## Sus scrofa Iron-sulfur cluster assembly 1 homolog, mitochondrial (ISCA1)

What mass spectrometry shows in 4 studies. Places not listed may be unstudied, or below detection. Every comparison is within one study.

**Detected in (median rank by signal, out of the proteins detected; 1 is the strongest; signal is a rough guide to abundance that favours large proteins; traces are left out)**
• liver; rank 2400 of 5600 (1 study)
• anterior pituitary cells; rank 3300 of 6400 (1 study)
• cerebral cortex; rank 2900 of 4600 (1 study)
• pancreatic ductal organoids; rank 4600 of 8300 (1 study)